## Salmo salar Annexin (ANXA4) [B5XEI6]

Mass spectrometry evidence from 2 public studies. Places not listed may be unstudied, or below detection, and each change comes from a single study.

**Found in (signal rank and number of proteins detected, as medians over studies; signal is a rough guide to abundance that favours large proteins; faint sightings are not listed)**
  skin mucus; no. 95 of 860 (1 study)
  pituitary gland; no. 440 of 9400 (1 study)
  telencephalon; no. 2100 of 9700 (1 study)
  cerebellum; no. 3500 of 9300 (1 study)
  medulla oblongata; no. 3500 of 9100 (1 study)
  optic tectum; no. 4100 of 9400 (1 study)